== Homo sapiens Angiopoietin-related protein 4 (ANGPTL4) ==

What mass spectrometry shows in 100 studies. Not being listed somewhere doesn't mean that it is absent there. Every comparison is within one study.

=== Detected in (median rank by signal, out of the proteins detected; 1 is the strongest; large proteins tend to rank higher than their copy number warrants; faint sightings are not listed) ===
breast milk  #210 of 460 (1 study)
blood outgrowth endothelial cells  #920 of 8300 (1 study)
iPSC-derived astrocytes  #860 of 6900 (2 studies, 710 to 1000)
urothelial cells  #980 of 7500 (1 study)
renal proximal tubular epithelial cells  #1200 of 7500 (1 study)
cultured adipocytes  #1100 of 6000 (1 study)
astrocytes (Homo sapiens with Severe acute respiratory syndrome coronavirus 2)  #1200 of 5600 (1 study)
WI-38 cells  #810 of 2500 (1 study)
lung microvascular endothelial cells  #1200 of 4600 (1 study)
placenta barrier model  #1500 of 7000 (1 study)
outer annulus fibrosus  #690 of 1500 (1 study)
iPSC-derived skeletal muscle cells  #620 of 1200 (1 study)
renal proximal tubular epithelial cells (Homo sapiens with BK polyomavirus)  #1600 of 7500 (1 study)
astrocytes (Homo sapiens with Human immunodeficiency virus 1 with Severe acute respiratory syndrome coronavirus 2)  #1500 of 5600 (1 study)
CuFi-5 cells  #1200 of 3700 (1 study)
inner annulus fibrosus  #640 of 970 (1 study)
liver endothelial cells  #1900 of 8400 (1 study)
intracellular in epithelial cells (Pseudomonas aeruginosa with Homo sapiens)  #1500 of 4200 (1 study)
cardiac endothelial cells  #2100 of 8400 (1 study)
liver spheroids  #1900 of 5900 (1 study)
mesenchymal stem cells  #2000 of 6800 (1 study)
NCI-H2030 cells  #1800 of 5000 (1 study)
urothelial cells (Homo sapiens with BK polyomavirus)  #2200 of 7500 (1 study)
carotid atherosclerotic plaque  #1700 of 4400 (1 study)
aortic endothelial cells  #2500 of 8600 (1 study)
intestinal organoid monolayers (Homo sapiens with microbial community)  #2300 of 6300 (1 study)
lung endothelial cells  #2800 of 8500 (1 study)
sperm  #2300 of 5000 (1 study)
fibroblasts  #2600 of 6800 (1 study)
brain endothelial cells  #3100 of 8500 (1 study)
kidney endothelial cells  #3200 of 8500 (1 study)
subcutaneous adipose tissue  #2300 of 3900 (1 study)
HBEC3-KT cells  #2500 of 4600 (1 study)
hepatocyte spheroids  #2100 of 3100 (1 study)
placental villi (Homo sapiens with Zika virus)  #2200 of 3200 (1 study)
placental villi  #2200 of 3200 (1 study)
soleus muscle  #3000 of 5800 (1 study)
astrocytes  #3000 of 5600 (1 study)
iPSC-derived endothelial cells  #3300 of 6700 (1 study)
bronchial epithelial cells  #3000 of 5500 (1 study)
bronchial epithelial cells (Homo sapiens with Severe acute respiratory syndrome coronavirus 2)  #3000 of 5400 (1 study)
thoracic aorta  #3400 of 6800 (1 study)
aortic valve  #2600 of 3800 (1 study)
bronchial epithelial cells (Homo sapiens with Severe acute respiratory syndrome-related coronavirus)  #3000 of 5400 (1 study)
cerebral organoids  #3600 of 6900 (2 studies, 2900 to 4200)
colon organoids  #3600 of 6800 (1 study)
RKO cells  #3700 of 7100 (2 studies, 3300 to 4100)
LP-1 cells  #3900 of 8100 (1 study)
fibroblasts (Homo sapiens with Human betaherpesvirus 5)  #3700 of 6900 (1 study)
HUVEC  #3900 of 7500 (4 studies, 1200 to 5200)
BT-549 cells  #4000 of 7500 (1 study)
ARPE-19 cells  #4300 of 8300 (1 study)
pleura  #3600 of 5500 (1 study)
endothelial colony forming cells  #4500 of 8300 (1 study)
cardiac organoids  #4000 of 6600 (1 study)
N/TERT-1 keratinocytes  #4200 of 6900 (1 study)
valve interstitial cells  #4500 of 7600 (1 study)
PC-3 cells  #5000 of 9000 (1 study)
lung  #5000 of 8800 (1 study)
lentoid bodies  #5200 of 8700 (1 study)
OECM-1 cells  #4700 of 6700 (1 study)
retinal pigment epithelium  #4900 of 7100 (1 study)
NCI-H1568 cells  #4900 of 7200 (1 study)

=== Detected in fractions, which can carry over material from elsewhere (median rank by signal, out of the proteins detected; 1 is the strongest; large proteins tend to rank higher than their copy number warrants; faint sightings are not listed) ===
mesenchymal stromal cells, extracellular vesicles  #160 of 2200 (1 study)
HUVEC, extracellular matrix deposit  #150 of 1700 (1 study)
UM-UC-3 cells, extracellular matrix  #100 of 650 (1 study)
iPSC-derived cardiac fibroblast matrix, decellularized extracellular matrix  #350 of 5700 (1 study)
RKO cells, culture medium  #220 of 2200 (1 study)
HBEC3-KT cells, culture medium  #120 of 460 (1 study)
brain microvascular endothelial cells, extracellular vesicles (Homo sapiens with Escherichia coli)  #220 of 1200 (1 study)
adipose-derived mesenchymal stromal cells, culture medium  #450 of 3700 (2 studies, 24 to 870)
amniotic mesenchymal stem cells, culture medium  #230 of 970 (1 study)
MIA PaCa-2 cells, culture medium  #360 of 1900 (2 studies, 210 to 510)
brain microvascular endothelial cells, extracellular vesicles  #330 of 1500 (1 study)
keratinocytes, integrin adhesion complexes  #330 of 1500 (1 study)
PANC-1 cells, culture medium  #420 of 2000 (2 studies, 100 to 730)
PANC-1 cells, cell surface  #370 of 1400 (1 study)
pancreatic stellate cells, culture medium  #450 of 2100 (1 study)
lung cancer cell lines, culture medium  #1200 of 4100 (1 study)

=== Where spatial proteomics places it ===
nucleus (UniProt gives secreted and extracellular space)  SGBS preadipocytes

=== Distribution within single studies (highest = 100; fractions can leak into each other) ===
RKO cells 100, induced pluripotent stem cells 10, HT-29 cells 9
fractions of trophectoderm stem cells: extracellular vesicles 100, whole 6
lung cancer cell lines culture medium 100, cancer-associated fibroblasts culture medium 98, colorectal cancer cell lines culture medium 60, pancreatic cancer cell lines culture medium 53
NCI-H1975 cells culture medium 100, NCI-H1437 cells culture medium 79, NCI-H23 cells culture medium 13

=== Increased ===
PR8 wild-type influenza A virus infection vs mock [human A549 cells]: 3.1x (n=6)
NS1 G184R vs NS1 G184 virus (F103/M106 background) [human A549 cells]: 1.9x (n=6)
NS1 G184R vs NS1 G184 virus (dsRNA-binding mutant, F103/M106 background) [human A549 cells]: 5.6x (n=6)
dexamethasone (1 µM, 48 h) vs untreated [human A549 lung adenocarcinoma cells]: quantified only in dexamethasone (n=4)
IFN-beta deltaS13 10x vs mock [human A549 lung epithelial cells carrying an ISG15-promoter Renilla reporter (AIR cells)]: 4x (n=3)
TGF-β1 (2 ng/ml, days 7-13) vs untreated, both at day 13 [primary human alveolar type 2 epithelial cells cultured in decellularized human lung slices (newly synthesized proteins)]: 31x (n=4)
LPS (24 h) vs untreated [differentiated polarized monolayers of human ARPE-19 cells]: 3.7x (n=3)
SARS-CoV-2 infection vs mock [primary human brain astrocytes cultured from healthy cortical tissue]: 4.5x (n=3)
HIV-1 and SARS-CoV-2 co-infection vs mock [primary human brain astrocytes cultured from healthy cortical tissue]: 3.1x (n=3)
active MSC-EV preparations vs platelet lysate EV control [extracellular vesicles from conditioned medium of human bone marrow mesenchymal stromal cells vs extracellular vesicles prepared from unconditioned platelet lysate-supplemented culture medium]: 19x (n=3)
ancestral SARS-CoV-2 (7 days) vs UV-inactivated ancestral virus [human Calu-3 lung adenocarcinoma cells]: 1.3x (n=3)
ancestral SARS-CoV-2 (7 days) vs not infected [human Calu-3 lung adenocarcinoma cells]: 1.3x (n=3)
alpha variant SARS-CoV-2 (7 days) vs not infected [human Calu-3 lung adenocarcinoma cells]: 1.4x (n=3)
conversion into adipocyte-like cells vs non-converted fibroblasts [normal human dermal fibroblasts cultured in vitro]: 12x (n=6)
rosiglitazone vs solvent control [adipocytes differentiated in culture from stromal vascular fraction cells of human subcutaneous adipose tissue]: 4.2x (n=7)
UVA irradiation (7 days) vs unirradiated [primary normal human epidermal keratinocytes (NHEK) expanded in culture]: quantified only in UVA 7 d (n=3)
differentiated glioma cells vs glioma stem-like cells [conditioned medium of patient-derived human glioblastoma cell lines MGG4, MGG6 and MGG8]: quantified only in differentiated cells (n=3)
serum-free substitute vs fetal bovine serum at seeding, 1 week culture [3D spheroids of primary human hepatocytes]: 2.5x (n=4)
serum-free substitute vs fetal bovine serum at seeding, 2 weeks culture [3D spheroids of primary human hepatocytes]: 2.3x (n=4)
serum-free substitute vs fetal bovine serum at seeding, 3 weeks culture [3D spheroids of primary human hepatocytes]: 5.2x (n=4)
MG132 (from 2 h after infection) vs no MG132, in vaccinia virus infection at 12 h [human HFFF-TERT fibroblasts]: 1.8x (n=3)
PHD2 and GSTP1 double knockout vs control [human HT29 colorectal cancer cells]: quantified only in Double KO (n=3)
Inflachromene (5 days) vs untreated [proliferative early-passage human IMR90 lung fibroblasts]: quantified only in Inflachromene (n=3)
Ngn2-induced neurons (18 days) vs hiPSCs [human hiPSC-derived Ngn2-induced neurons vs human hiPSCs]: 4.3x (n=2)
iPSC-derived endothelial cells (day 21) vs undifferentiated iPSCs [human iPSC-derived endothelial cells vs human induced pluripotent stem cells]: quantified only in iEC (n=3)
LPS (6 h) vs unstimulated [human iPSC-derived macrophages (KOLF2 line) differentiated in culture]: 4.3x (n=3)
LPS (24 h) vs unstimulated [human iPSC-derived macrophages (KOLF2 line) differentiated in culture]: 4.9x (n=3)
basal-out suspension culture vs Matrigel culture, both in differentiation medium for 6 days [human jejunal enteroids derived from adult stem cells]: 3.6x (n=4)
apical-out suspension culture vs Matrigel culture, both in differentiation medium for 6 days [human jejunal enteroids derived from adult stem cells]: 16x (n=4)
palbociclib (7 days) vs DMSO [serum-free culture medium of human MDA-MB-231 breast cancer cells]: 2.1x (n=3)
hypoxia (1% O2, 24 h) vs normoxia (20% O2, 24 h) [primary proximal tubular epithelial cells cultured from human kidney]: 1.3x (n=3)
day 3 vs day 0 of neuronal induction, 3D culture [human ReNcell neural stem cells differentiated into neurons]: 3.2x (n=2)
day 8 vs day 0 of neuronal induction, 3D culture [human ReNcell neural stem cells differentiated into neurons]: 2.7x (n=2)
day 18 vs day 0 of neuronal induction, 3D culture [human ReNcell neural stem cells differentiated into neurons]: 2.2x (n=2)
palbociclib 6 days vs 2 days [human RPE1 cells arrested in G1 with palbociclib]: 1.5x (n=3)
palbociclib alone (enlarged) vs palbociclib plus Torin1 for 6 days [human RPE1 cells arrested in G1 with palbociclib]: 2.5x (n=3)
enlarged cells vs contact-inhibited cells, both in palbociclib for 6 days [human RPE1 cells arrested in G1 with palbociclib]: 2.3x (n=3)
rosiglitazone vs DMSO (4 days) [in vitro differentiated human SGBS adipocytes]: 5.6x (n=4)
10 µM TBBPA vs DMSO (4 days) [in vitro differentiated human SGBS adipocytes]: 2.3x (n=4)
10 µM TBBPS vs DMSO (4 days) [in vitro differentiated human SGBS adipocytes]: 3.3x (n=4)
10 µM TCBPA vs DMSO (4 days) [in vitro differentiated human SGBS adipocytes]: 2.6x (n=4); this study has 6 more such comparisons
differentiation for 10 days vs undifferentiated, wild type [human SH-SY5Y neuroblastoma cells]: quantified only in WT differentiated 10 (n=3)
hypoxia vs normoxia, both at pH 7.4 [human SW1222 colorectal cancer cells]: quantified only in hypoxia pH 7.4 (n=3)
acidic pH 6.4 vs pH 7.4, both in hypoxia [human SW1222 colorectal cancer cells]: 3.5x (n=3)
day 90 vs day 60 [intact dorsal forebrain-enriched telencephalic organoids grown from human H9 embryonic stem cells]: 1.8x (n=3)
heat-inactivated MVA (12 h) vs mock-infected (12 h) [PMA-differentiated human THP-1 macrophages]: 21x (n=2)
aging vs control [human WI-38 fibroblast cells]: 10x

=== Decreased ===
CHIR99021 vs untreated [concentrated conditioned medium of human bone marrow-derived multipotent stromal cells cultured in serum-free medium]: 1.8x (n=4)
STBD1 siRNA knockdown vs control siRNA [human clear cell renal cell carcinoma (ccRCC) cell line cells]: 2.3x (n=3)
EGFR L858R with dominant-negative p53 C-terminal fragment vs GFP with wild-type p53 [serum-free conditioned medium of human HBEC3-KT bronchial epithelial cells]: 1.6x (n=3)
iPSC 201B7 vs parental dermal fibroblasts [human induced pluripotent stem cells 201B7 vs human dermal fibroblasts HDF1388 in culture]: quantified only in Fibroblasts (n=3)
IFN-γ (24 h) vs no IFN-γ, both with negative control siRNA [human NCI-H1944 lung adenocarcinoma cells]: 1.5x (n=3)
IFN-γ (48 h) vs no IFN-γ, both with negative control siRNA [human NCI-H1944 lung adenocarcinoma cells]: 1.4x (n=3)
CDS2 knockout vs control sgRNA [human NCI-H2030 lung cancer cells]: 1.7x (n=4)
RMC-7977 (24 h) vs DMSO [human PANC-1 pancreatic cancer cells]: 2.4x (n=3)
RMC-7977 (168 h) vs DMSO [human PANC-1 pancreatic cancer cells]: 3.5x (n=3)
12 h after enzymatic dissociation vs undissociated monolayer [human induced pluripotent stem cell-derived retinal pigment epithelium monolayers]: 1.3x (n=3)
48 h after enzymatic dissociation vs undissociated monolayer [human induced pluripotent stem cell-derived retinal pigment epithelium monolayers]: 1.4x (n=3)
laminar shear stress vs static [human umbilical vein endothelial cells (HUVEC) cultured under flow or static conditions]: 2.9x (n=4)
oscillatory shear stress vs static [human umbilical vein endothelial cells (HUVEC) cultured under flow or static conditions]: 3.5x (n=4)

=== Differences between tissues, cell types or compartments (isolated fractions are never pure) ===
blood outgrowth endothelial cells vs umbilical vein endothelial cells, both untreated [Homo sapiens]: 12x higher (n=3)
CAF secretome vs colorectal cancer cell secretome [Homo sapiens culture medium]: 1.6x higher (n=9)
RKO cells vs iPSCs [Homo sapiens]: 9.8x higher (n=3)
extracellular vesicles vs whole cell lysate [Homo sapiens trophectoderm stem cells]: 12x higher (n=6)